LOC100789799 – arginase in Glycine max

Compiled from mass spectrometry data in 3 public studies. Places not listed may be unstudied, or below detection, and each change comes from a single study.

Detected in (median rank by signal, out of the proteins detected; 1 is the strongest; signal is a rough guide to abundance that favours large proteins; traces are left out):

• root — no. 520 of 5500 (1 study)
• radicle — no. 520 of 3100 (1 study)
• leaf — no. 1200 of 7200 (1 study)